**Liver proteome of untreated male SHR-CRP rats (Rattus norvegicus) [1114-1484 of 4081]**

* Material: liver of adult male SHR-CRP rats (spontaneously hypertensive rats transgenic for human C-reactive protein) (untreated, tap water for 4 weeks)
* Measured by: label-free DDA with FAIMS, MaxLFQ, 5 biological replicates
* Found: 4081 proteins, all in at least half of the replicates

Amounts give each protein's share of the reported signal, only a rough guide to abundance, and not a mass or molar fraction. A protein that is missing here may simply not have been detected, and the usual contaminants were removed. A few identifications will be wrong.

1114. Timm50 – Mitochondrial import inner membrane translocase subunit TIM50; 92 ppm
1115. Tagln2 – Transgelin-2; 92 ppm
1116. Pygb – Glycogen phosphorylase, brain form; 92 ppm
1117. Acot13 – Acyl-CoA thioesterase 13; 92 ppm
1118. Itih4 – Inter-alpha-trypsin inhibitor heavy chain 4; 92 ppm
1119. Ndufb4 – NADH dehydrogenase [ubiquinone] 1 beta subcomplex subunit 4; 92 ppm
1120. Ddi2; 92 ppm
1121. Actr1b – Beta-centractin; 92 ppm
1122. Scfd1 – Sec1 family domain-containing protein 1; 91 ppm
1123. Dnm2 – Dynamin-2; 91 ppm
1124. S100a9 – Protein S100-A9; 91 ppm
1125. Cyp3a18 – Cytochrome P450 3A18; 91 ppm
1126. Cfl2 – Cofilin 2; 91 ppm
1127. Cyp2d10 – Cytochrome P450 2D10; 91 ppm
1128. Oplah – 5-oxoprolinase; 91 ppm
1129. Cyp2a2 – Cytochrome P450 2A2; 91 ppm
1130. Api5 – Apoptosis inhibitor 5; 91 ppm
1131. Mecr – Enoyl-[acyl-carrier-protein] reductase, mitochondrial; 91 ppm
1132. Abcc2 – ATP-binding cassette sub-family C member 2; 90 ppm
1133. Gcat – Glycine C-acetyltransferase; 90 ppm
1134. Pipox – Pipecolic acid oxidase; 90 ppm
1135. Surf1 – Surfeit locus protein 1; 90 ppm
1136. Prrc1 – Protein PRRC1; 89 ppm
1137. Idh3B – Isocitrate dehydrogenase [NAD] subunit beta, mitochondrial; 89 ppm
1138. Hacd3 – Very-long-chain (3R)-3-hydroxyacyl-CoA dehydratase; 89 ppm
1139. Bola2 – BolA-like protein 2; 89 ppm
1140. Pdzk1 – Na(+)/H(+) exchange regulatory cofactor NHE-RF3; 89 ppm
1141. Map7d3 – MAP7 domain containing 3; 89 ppm, seen in 4 of 5
1142. Nt5e – 5'-nucleotidase; 89 ppm
1143. A0A0G2K8Q8; 87 ppm
1144. Sigmar1 – Sigma non-opioid intracellular receptor 1; 87 ppm
1145. Lmnb1 – Lamin-B1; 87 ppm
1146. Copg1 – Coatomer subunit gamma-1; 87 ppm
1147. Srsf1 – Serine/arginine-rich splicing factor 1; 87 ppm
1148. Rps26 – Small ribosomal subunit protein eS26; 87 ppm
1149. Atp11c – Phospholipid-transporting ATPase; 87 ppm
1150. Ostf1 – Osteoclast-stimulating factor 1; 86 ppm
1151. Ddc – Aromatic-L-amino-acid decarboxylase; 86 ppm
1152. Rbbp9 – Serine hydrolase RBBP9; 86 ppm
1153. Gnb2 – Guanine nucleotide-binding protein G(I)/G(S)/G(T) subunit beta-2; 86 ppm
1154. Ndufs8 – NADH dehydrogenase [ubiquinone] iron-sulfur protein 8, mitochondrial; 86 ppm
1155. Mt-nd5 – NADH-ubiquinone oxidoreductase chain 5; 86 ppm
1156. Dhcr24 – Delta(24)-sterol reductase; 86 ppm
1157. Btf3l4 – Transcription factor BTF3; 86 ppm
1158. Atl2 – Atlastin GTPase 2; 86 ppm
1159. Ranbp2 – E3 SUMO-protein ligase RanBP2; 86 ppm
1160. Eif3c – Eukaryotic translation initiation factor 3 subunit C; 85 ppm
1161. Lamp1 – Lysosome-associated membrane glycoprotein 1; 85 ppm
1162. Hykk – Hydroxylysine kinase; 84 ppm
1163. Prkab1 – 5'-AMP-activated protein kinase subunit beta-1; 84 ppm
1164. Dusp3 – Dual specificity protein phosphatase; 84 ppm
1165. Arf6 – ADP-ribosylation factor 6; 84 ppm
1166. Cyp4f1 – Cytochrome P450 4F1; 84 ppm
1167. F1LZY6; 84 ppm
1168. Pds5b – Sister chromatid cohesion protein PDS5 homolog B; 83 ppm
1169. Anxa11 – Annexin; 83 ppm
1170. Kyat1 – Kynurenine--oxoglutarate transaminase 1; 83 ppm
1171. Sfxn3 – Sideroflexin-3; 83 ppm
1172. Opa1 – Dynamin-like GTPase OPA1, mitochondrial; 83 ppm
1173. Ptges2 – Prostaglandin E synthase 2; 83 ppm
1174. Yars1 – Tyrosine--tRNA ligase, cytoplasmic; 82 ppm
1175. Sec24d – SEC24 homolog D, COPII coat complex component; 82 ppm
1176. Cyp1a2 – Cytochrome P450 1A2; 82 ppm
1177. Pdcd6 – Programmed cell death protein 6; 82 ppm
1178. Eif4a2 – Eukaryotic initiation factor 4A-II; 82 ppm
1179. Twf1 – Twinfilin-1; 82 ppm
1180. Etf1 – Eukaryotic peptide chain release factor subunit 1; 82 ppm
1181. Rmdn3 – Regulator of microtubule dynamics protein 3; 82 ppm
1182. Gusb – Beta-glucuronidase; 81 ppm
1183. Arl8b – ADP-ribosylation factor-like protein 8B; 81 ppm
1184. Psmb8 – Proteasome subunit beta type-8; 81 ppm
1185. Stt3b – Dolichyl-diphosphooligosaccharide--protein glycosyltransferase subunit STT3B; 81 ppm
1186. Ces1c – Carboxylesterase 1C; 81 ppm
1187. Hebp1 – Heme-binding protein 1; 81 ppm
1188. Atp6v1e1 – V-type proton ATPase subunit E 1; 81 ppm
1189. Agxt – Alanine--glyoxylate aminotransferase; 81 ppm
1190. Sf3b2 – Splicing factor 3b, subunit 2; 81 ppm
1191. Csrp1 – Cysteine and glycine-rich protein 1; 81 ppm
1192. Acot12 – Acetyl-coenzyme A thioesterase; 81 ppm
1193. Gpx4 – Phospholipid hydroperoxide glutathione peroxidase; 81 ppm
1194. Pdlim1 – PDZ and LIM domain protein 1; 81 ppm
1195. Serpinc1 – Antithrombin-III; 80 ppm
1196. Naxd – ATP-dependent (S)-NAD(P)H-hydrate dehydratase; 80 ppm
1197. Gjb1 – Gap junction beta-1 protein; 80 ppm
1198. Psmd12 – 26S proteasome non-ATPase regulatory subunit 12; 80 ppm
1199. C5 – Complement C5; 80 ppm
1200. Psmd7 – Proteasome 26S subunit, non-ATPase 7; 80 ppm
1201. Csnk2b – Casein kinase II subunit beta; 80 ppm
1202. Srsf7 – Serine/arginine-rich splicing factor 7; 80 ppm
1203. Cpne3 – Copine 3; 79 ppm
1204. Rbmx – RNA-binding motif protein, X chromosome; 79 ppm
1205. C9 – Complement component C9; 79 ppm
1206. Cacybp – Calcyclin-binding protein; 79 ppm
1207. Cisd2 – CDGSH iron sulfur domain 2; 79 ppm
1208. Pck2 – Phosphoenolpyruvate carboxykinase [GTP], mitochondrial; 79 ppm
1209. Sepsecs – O-phosphoseryl-tRNA(Sec) selenium transferase; 79 ppm
1210. Macrod1 – ADP-ribose glycohydrolase MACROD1; 79 ppm
1211. Snx2 – Sorting nexin-2; 79 ppm
1212. Nat8/Nat8b – N-acetyltransferase 8; 79 ppm
1213. Prkar2a – cAMP-dependent protein kinase type II-alpha regulatory subunit; 79 ppm
1214. Tardbp; 79 ppm
1215. Psmb10 – Proteasome subunit beta type-10; 78 ppm
1216. Pam16 – Presequence translocase associated motor 16; 78 ppm
1217. Ero1a – ERO1-like protein alpha; 78 ppm
1218. Ptma – Prothymosin alpha; 78 ppm
1219. Amdhd1 – Probable imidazolonepropionase; 78 ppm
1220. Ugt1a6 – UDP-glucuronosyltransferase 1A6; 77 ppm
1221. Psmb9 – Proteasome subunit beta type-9; 77 ppm
1222. Rars1 – Arginine--tRNA ligase, cytoplasmic; 77 ppm
1223. Ugt1a5/Ugt1a2 – UDP-glucuronosyltransferase 1A5; 77 ppm
1224. Rab18 – Ras-related protein Rab-18; 77 ppm
1225. Rab5b – small monomeric GTPase; 77 ppm
1226. Tmpo – Lamina-associated polypeptide 2, isoform beta; 77 ppm
1227. Usp5 – Ubiquitin carboxyl-terminal hydrolase; 77 ppm
1228. Ehd3 – EH domain-containing protein 3; 77 ppm
1229. Anp32b – Acidic leucine-rich nuclear phosphoprotein 32 family member B; 77 ppm
1230. Ube2d3/Ube2d2 – Ubiquitin-conjugating enzyme E2 D3; 77 ppm
1231. Man2a1 – Alpha-mannosidase 2; 77 ppm
1232. Poldip2 – Polymerase delta-interacting protein 2; 77 ppm
1233. Gls – Glutaminase kidney isoform, mitochondrial; 77 ppm
1234. Tpmt – Thiopurine S-methyltransferase; 77 ppm
1235. Kars1 – Lysine--tRNA ligase; 76 ppm
1236. Cox7a2l – Cytochrome c oxidase subunit 7A2-like, mitochondrial; 76 ppm
1237. Btf3 – Transcription factor BTF3; 76 ppm
1238. Bpgm – Phosphoglycerate mutase; 76 ppm
1239. Copb2 – Coatomer subunit beta'; 76 ppm
1240. Anxa2 – Annexin A2; 76 ppm
1241. Sacm1l – Phosphatidylinositol-3-phosphatase SAC1; 76 ppm
1242. Sec11a – Signal peptidase complex catalytic subunit SEC11A; 76 ppm
1243. Lpp – Lipoma-preferred partner homolog; 76 ppm
1244. Prkaca – cAMP-dependent protein kinase catalytic subunit alpha; 76 ppm
1245. Snrpg – Small nuclear ribonucleoprotein G; 75 ppm
1246. Kpna4 – Importin subunit alpha; 75 ppm
1247. Clpp – ATP-dependent Clp protease proteolytic subunit; 75 ppm
1248. Eif4g1 – Eukaryotic translation initiation factor 4 gamma 1; 75 ppm
1249. Kmo – Kynurenine 3-monooxygenase; 75 ppm
1250. Scd1 – Acyl-CoA desaturase 1; 74 ppm
1251. Sorbs2 – Sorbin and SH3 domain-containing protein 2; 74 ppm
1252. Plbd1 – Phospholipase B-like 1; 74 ppm
1253. Psmb7 – Proteasome subunit beta type-7; 74 ppm
1254. Gspt1 – G1 to S phase transition 1; 74 ppm
1255. Hnrnpa1 – Heterogeneous nuclear ribonucleoprotein A1; 74 ppm
1256. Spcs3 – Signal peptidase complex subunit 3; 74 ppm
1257. Khsrp – Far upstream element-binding protein 2; 73 ppm
1258. Fbl – rRNA 2'-O-methyltransferase fibrillarin; 73 ppm
1259. Fetub – Fetuin-B; 73 ppm
1260. Elob – Elongin-B; 73 ppm
1261. Pepd – Xaa-Pro dipeptidase; 73 ppm
1262. Npepps – Aminopeptidase; 73 ppm
1263. Otub1 – Ubiquitin thioesterase OTUB1; 73 ppm
1264. Apcs – Serum amyloid P-component; 73 ppm
1265. Hdgf – Hepatoma-derived growth factor; 73 ppm
1266. Eif5 – Eukaryotic translation initiation factor 5; 73 ppm
1267. Nnmt; 73 ppm
1268. Hmox2 – Heme oxygenase 2; 72 ppm
1269. Spryd4 – SPRY domain-containing protein 4; 72 ppm
1270. Mars1 – Methionine--tRNA ligase, cytoplasmic; 72 ppm
1271. Ilk – Scaffold protein ILK; 72 ppm
1272. A0A0G2JTX9; 72 ppm
1273. Sts – Steryl-sulfatase; 72 ppm
1274. Scpep1 – Retinoid-inducible serine carboxypeptidase; 72 ppm
1275. Paics – Bifunctional phosphoribosylaminoimidazole carboxylase/phosphoribosylaminoimidazole succinocarboxamide synthetase; 72 ppm
1276. Arpc5l – Actin-related protein 2/3 complex subunit 5-like protein; 72 ppm
1277. Mtap – S-methyl-5-thioadenosine phosphorylase; 72 ppm
1278. Ephx2 – Bifunctional epoxide hydrolase 2; 72 ppm
1279. Ap2s1 – AP-2 complex subunit sigma; 71 ppm
1280. Eif5b – Eukaryotic translation initiation factor 5B; 71 ppm
1281. Copg2 – Coatomer subunit gamma-2; 71 ppm
1282. Parva – Alpha-parvin; 71 ppm
1283. Lrpap1 – Alpha-2-macroglobulin receptor-associated protein; 71 ppm
1284. Slco1a4 – Solute carrier organic anion transporter family member 1A4; 71 ppm
1285. Efhd2 – EF-hand domain-containing protein D2; 71 ppm
1286. C5h1orf50 – Similar to human chromosome 1 open reading frame 50; 71 ppm
1287. Caprin1 – Caprin-1; 71 ppm
1288. Iyd – Iodotyrosine deiodinase 1; 71 ppm
1289. Hsph1 – Heat shock protein 105 kDa; 70 ppm
1290. Srprb – Signal recognition particle receptor subunit beta; 70 ppm
1291. Adss – Adenylosuccinate synthetase isozyme 2; 70 ppm
1292. Pacsin3 – Protein kinase C and casein kinase substrate in neurons 3; 70 ppm
1293. Elavl1 – ELAV-like protein 1; 70 ppm
1294. Cbr1 – Carbonyl reductase [NADPH] 1; 70 ppm
1295. Map2k2 – Dual specificity mitogen-activated protein kinase kinase 2; 70 ppm
1296. Coq5 – 2-methoxy-6-polyprenyl-1,4-benzoquinol methylase, mitochondrial; 70 ppm
1297. Sars1 – Serine--tRNA ligase, cytoplasmic; 70 ppm
1298. Ppp2ca/Ppp2cb – Serine/threonine-protein phosphatase 2A catalytic subunit alpha isoform; 70 ppm
1299. Ceacam1 – Cell adhesion molecule CEACAM1; 70 ppm
1300. Ccdc47 – PAT complex subunit CCDC47; 70 ppm
1301. Lactb2 – Endoribonuclease LACTB2; 69 ppm
1302. Sec24a – SEC24 homolog A, COPII coat complex component; 69 ppm
1303. Banf1 – Barrier-to-autointegration factor; 69 ppm
1304. Dera – deoxyribose-phosphate aldolase; 69 ppm
1305. Pld3 – 5'-3' exonuclease PLD3; 69 ppm
1306. Atp6v0d1 – V-type proton ATPase subunit; 69 ppm
1307. Sptb – Spectrin beta chain; 68 ppm
1308. Ptgr2 – Prostaglandin reductase 2; 68 ppm
1309. Rala – Ras-related protein Ral-A; 68 ppm
1310. Clint1 – Clathrin interactor 1; 68 ppm
1311. Cyp39a1 – Cytochrome P450, family 39, subfamily a, polypeptide 1; 68 ppm
1312. Oxsm – 3-oxoacyl-[acyl-carrier-protein] synthase, mitochondrial; 68 ppm
1313. Prps1 – Ribose-phosphate pyrophosphokinase 1; 68 ppm
1314. Vps26a – Vacuolar protein sorting-associated protein 26A; 68 ppm
1315. Timm8a – Mitochondrial import inner membrane translocase subunit Tim8 A; 68 ppm
1316. Orm1 – Alpha-1-acid glycoprotein; 68 ppm
1317. Crot – Peroxisomal carnitine O-octanoyltransferase; 67 ppm
1318. Trip12 – E3 ubiquitin-protein ligase TRIP12; 67 ppm
1319. C4 – Complement C4; 67 ppm
1320. Rig1 – RNA helicase; 67 ppm
1321. Skp1 – S-phase kinase-associated protein 1; 67 ppm
1322. Qars1 – Glutamine--tRNA ligase; 67 ppm
1323. Nutf2 – Nuclear transport factor 2; 67 ppm
1324. Ndufa7 – NADH dehydrogenase [ubiquinone] 1 alpha subcomplex subunit 7; 67 ppm
1325. Sel1l – Protein sel-1 homolog 1; 67 ppm
1326. Arfgap1 – ADP-ribosylation factor GTPase-activating protein 1; 67 ppm
1327. Fkbp8 – Peptidyl-prolyl cis-trans isomerase FKBP8; 67 ppm
1328. Lrrc47 – Leucine rich repeat containing 47; 67 ppm
1329. Rab5c – small monomeric GTPase; 67 ppm
1330. Magt1 – Dolichyl-diphosphooligosaccharide--protein glycosyltransferase subunit MAGT1; 66 ppm
1331. Copz1 – Coatomer subunit zeta; 66 ppm
1332. Vps4b – vesicle-fusing ATPase; 66 ppm
1333. Sult2a6 – Sulfotransferase 2A6; 66 ppm
1334. Atp6v1b2 – V-type proton ATPase subunit B, brain isoform; 66 ppm
1335. Capza1 – F-actin-capping protein subunit alpha-1; 66 ppm
1336. Gchfr – GTP cyclohydrolase 1 feedback regulatory protein; 66 ppm
1337. Mcfd2 – Multiple coagulation factor deficiency protein 2 homolog; 66 ppm
1338. Akr1b1 – Aldo-keto reductase family 1 member B1; 66 ppm
1339. Gbf1 – Golgi brefeldin A resistant guanine nucleotide exchange factor 1; 66 ppm
1340. Nsfl1c – NSFL1 cofactor p47; 65 ppm
1341. Pigr – Polymeric immunoglobulin receptor; 65 ppm
1342. Apoc4 – Apolipoprotein C-IV; 65 ppm
1343. Cdo1 – Cysteine dioxygenase type 1; 65 ppm
1344. Snx3 – Sorting nexin-3; 65 ppm
1345. Pmpcb – Mitochondrial-processing peptidase subunit beta; 65 ppm
1346. Tomm70 – Mitochondrial import receptor subunit TOM70; 65 ppm
1347. Eif3i – Eukaryotic translation initiation factor 3 subunit I; 65 ppm
1348. Cyp2a1 – Cytochrome P450 2A1; 64 ppm
1349. Pdap1 – 28 kDa heat- and acid-stable phosphoprotein; 64 ppm
1350. Mbl2 – Mannose-binding protein C; 64 ppm
1351. Phpt1; 64 ppm
1352. Dnaja3 – DnaJ homolog subfamily A member 3, mitochondrial; 64 ppm
1353. Fdft1 – Squalene synthase; 64 ppm
1354. Eif3b – Eukaryotic translation initiation factor 3 subunit B; 64 ppm
1355. Itih1 – Inter-alpha-trypsin inhibitor heavy chain H1; 64 ppm
1356. Eif3d – Eukaryotic translation initiation factor 3 subunit D; 64 ppm
1357. Psmd5 – 26S proteasome non-ATPase regulatory subunit 5; 64 ppm
1358. Aldh16a1 – Aldehyde dehydrogenase family 16 member A1; 64 ppm
1359. L2hgdh – L-2-hydroxyglutarate dehydrogenase, mitochondrial; 64 ppm
1360. Entpd5 – Ectonucleoside triphosphate diphosphohydrolase 5; 64 ppm
1361. Ndufb8 – NADH dehydrogenase [ubiquinone] 1 beta subcomplex subunit 8, mitochondrial; 64 ppm
1362. Rab6a – Ras-related protein Rab-6A; 64 ppm
1363. P20767 – Ig lambda-2 chain C region; 63 ppm
1364. Gck – Hexokinase-4; 63 ppm
1365. Srp72 – Signal recognition particle subunit SRP72; 63 ppm
1366. Aga – N(4)-(Beta-N-acetylglucosaminyl)-L-asparaginase; 63 ppm
1367. Ppm1a – Protein phosphatase 1A; 63 ppm
1368. Emc1 – ER membrane protein complex subunit 1; 63 ppm
1369. Apoh – Beta-2-glycoprotein 1; 63 ppm
1370. Eif2s2; 63 ppm
1371. Coro1c – Coronin; 63 ppm
1372. Samm50 – Sorting and assembly machinery component 50 homolog; 63 ppm
1373. Plaa – Phospholipase A-2-activating protein; 63 ppm
1374. Xpnpep1 – Xaa-Pro aminopeptidase 1; 63 ppm
1375. Bgn – Biglycan; 63 ppm
1376. Cops3 – COP9 signalosome complex subunit 3; 63 ppm
1377. G3bp1 – Ras GTPase-activating protein-binding protein 1; 63 ppm
1378. Lamp2 – Lysosome-associated membrane glycoprotein 2; 62 ppm
1379. Atp5pf – ATP synthase peripheral stalk subunit F6, mitochondrial; 62 ppm
1380. Glb1 – Beta-galactosidase; 62 ppm
1381. Npepl1 – Aminopeptidase-like 1; 62 ppm
1382. Parp9 – Parp9 protein; 62 ppm
1383. Cog3 – Conserved oligomeric Golgi complex subunit 3; 62 ppm
1384. Fam120a – Family with sequence similarity 120 member A; 62 ppm
1385. Eif3e – Eukaryotic translation initiation factor 3 subunit E; 62 ppm
1386. Myo1b – Unconventional myosin-Ib; 62 ppm
1387. A0A0G2JUJ9; 62 ppm
1388. Slc35a3 – UDP-N-acetylglucosamine transporter; 62 ppm
1389. Snrpd3 – Small nuclear ribonucleoprotein Sm D3; 62 ppm
1390. Glrx3 – Glutaredoxin-3; 62 ppm
1391. Itpr2 – Inositol 1,4,5-trisphosphate-gated calcium channel ITPR2; 62 ppm
1392. Lgals3 – Galectin-3; 61 ppm
1393. Smc3 – Structural maintenance of chromosomes protein 3; 61 ppm
1394. Dhx15 – RNA helicase; 61 ppm
1395. Mpv17 – Mitochondrial inner membrane protein Mpv17; 61 ppm
1396. B0BNC9 – Quinone oxidoreductase-like protein 2; 61 ppm
1397. Pex14 – Peroxisomal membrane protein PEX14; 61 ppm
1398. Pitpnb – Phosphatidylinositol transfer protein beta isoform; 61 ppm
1399. Gfm1 – Elongation factor G, mitochondrial; 61 ppm
1400. Acsl6 – Long-chain-fatty-acid--CoA ligase 6; 61 ppm
1401. LOC297568; 61 ppm
1402. Ncln – BOS complex subunit NCLN; 61 ppm
1403. Pyroxd2 – Pyridine nucleotide-disulfide oxidoreductase domain-containing protein 2; 60 ppm
1404. Dnaja2 – DnaJ homolog subfamily A member 2; 60 ppm
1405. Ugt2a3 – UDP-glucuronosyltransferase; 60 ppm
1406. Srd5a1 – 3-oxo-5-alpha-steroid 4-dehydrogenase 1; 60 ppm
1407. Apoo – MICOS complex subunit; 60 ppm
1408. Xpo1 – Exportin-1; 60 ppm
1409. Mov10l1 – RNA helicase; 60 ppm
1410. Sec62 – Translocation protein SEC62; 60 ppm
1411. Tra2b – Transformer-2 protein homolog beta; 60 ppm
1412. Abcb11 – Bile salt export pump; 60 ppm
1413. Rsu1 – Ras suppressor protein 1; 60 ppm
1414. Atp1b1 – Sodium/potassium-transporting ATPase subunit beta-1; 60 ppm
1415. Vwa5a – von Willebrand factor A domain-containing protein 5A; 60 ppm
1416. Gpt2 – alanine transaminase; 60 ppm
1417. Pfdn6 – Prefoldin subunit 6; 60 ppm
1418. Eif4e – Eukaryotic translation initiation factor 4E; 59 ppm
1419. Atad3a – ATPase family AAA domain-containing protein 3A; 59 ppm
1420. Khdrbs1 – KH domain-containing, RNA-binding, signal transduction-associated protein 1; 59 ppm
1421. Msmo1 – Methylsterol monooxygenase 1; 59 ppm
1422. Bzw1 – eIF5-mimic protein 2; 59 ppm
1423. Gorasp2 – Golgi reassembly-stacking protein 2; 59 ppm
1424. Sptlc2 – Serine palmitoyltransferase 2; 59 ppm
1425. Stat1 – Signal transducer and activator of transcription 1; 59 ppm
1426. Anxa1 – Annexin A1; 59 ppm
1427. Rab10 – Ras-related protein Rab-10; 58 ppm
1428. Snrpb/Snrpn – Small nuclear ribonucleoprotein-associated protein B; 58 ppm
1429. Hmgn5 – High mobility group nucleosome-binding domain-containing protein 5; 58 ppm
1430. Fggy – FGGY carbohydrate kinase domain-containing protein; 58 ppm
1431. A1cf – APOBEC1 complementation factor; 58 ppm
1432. Htra2 – Serine protease HTRA2, mitochondrial; 58 ppm
1433. Pitpna – Phosphatidylinositol transfer protein alpha isoform; 58 ppm
1434. Acmsd – 2-amino-3-carboxymuconate-6-semialdehyde decarboxylase; 58 ppm
1435. Cmas – N-acylneuraminate cytidylyltransferase; 58 ppm
1436. Ap1m1 – AP-1 complex subunit mu-1; 58 ppm
1437. Snrpepl2 – Small nuclear ribonucleoprotein E; 58 ppm
1438. Cops6 – COP9 signalosome complex subunit 6; 58 ppm
1439. Gmps – GMP synthase [glutamine-hydrolyzing]; 58 ppm
1440. Ewsr1 – EWS RNA-binding protein 1; 58 ppm
1441. Itih3 – Inter-alpha-trypsin inhibitor heavy chain H3; 58 ppm
1442. Ppp2r4 – Serine/threonine-protein phosphatase 2A activator; 58 ppm
1443. Cryl1 – Lambda-crystallin homolog; 58 ppm
1444. Glrx – Glutaredoxin-1; 58 ppm
1445. Septin7 – Septin-7; 57 ppm
1446. Gosr2 – Golgi SNAP receptor complex member 2; 57 ppm
1447. Tmem126a – Transmembrane protein 126A; 57 ppm
1448. Serpinf2 – Serpin family F member 2; 57 ppm
1449. Gfpt1 – Glutamine--fructose-6-phosphate aminotransferase [isomerizing] 1; 57 ppm
1450. G6pdx – Glucose-6-phosphate 1-dehydrogenase; 57 ppm
1451. Septin11 – Septin-11; 57 ppm
1452. H1-5 – Histone H1.5; 57 ppm
1453. Ldhd – D-lactate dehydrogenase (cytochrome); 57 ppm
1454. Tpd52l2 – Tumor protein D54; 57 ppm
1455. Lyrm4 – LYR motif containing 4; 57 ppm
1456. Cfh – Complement factor H; 57 ppm
1457. Coq6 – Ubiquinone biosynthesis monooxygenase COQ6, mitochondrial; 57 ppm
1458. Lypla2 – Acyl-protein thioesterase 2; 56 ppm
1459. Dync1i2 – Cytoplasmic dynein 1 intermediate chain 2; 56 ppm
1460. Cops4 – COP9 signalosome complex subunit 4; 56 ppm
1461. Usp14 – Ubiquitin carboxyl-terminal hydrolase; 56 ppm
1462. Egfr – Receptor protein-tyrosine kinase; 56 ppm
1463. Cyp2c13 – Cytochrome P450 2C13, male-specific; 56 ppm
1464. Nmral1 – NmrA-like family domain-containing protein 1; 56 ppm
1465. Mtx2 – Metaxin 2; 56 ppm
1466. Eif1 – Eukaryotic translation initiation factor 1; 56 ppm
1467. Enpp1 – Ectonucleotide pyrophosphatase/phosphodiesterase family member 1; 56 ppm
1468. Hspg2 – Heparan sulfate proteoglycan 2; 55 ppm
1469. Nedd8 – Ubiquitin-like protein NEDD8; 55 ppm
1470. Tgfbi – Transforming growth factor-beta-induced protein ig-h3; 55 ppm
1471. Yes1 – Tyrosine-protein kinase Yes; 55 ppm
1472. Echdc1 – Ethylmalonyl-CoA decarboxylase; 55 ppm
1473. Umps; 55 ppm
1474. Serpina4 – Serpin family A member 4; 55 ppm
1475. Dhrs1 – Dehydrogenase/reductase SDR family member 1; 54 ppm
1476. Selenof – Selenoprotein F; 54 ppm
1477. Asmtl – Acetylserotonin O-methyltransferase-like; 54 ppm
1478. Nxpe4 – NXPE family member 4; 54 ppm
1479. M6pr – Cation-dependent mannose-6-phosphate receptor; 54 ppm
1480. Pdhx – Ac1164; 54 ppm
1481. Flna; 54 ppm
1482. Apool – MICOS complex subunit; 54 ppm
1483. Psmd8 – 26S proteasome non-ATPase regulatory subunit 8; 54 ppm
1484. Rpl37a – Large ribosomal subunit protein eL43; 54 ppm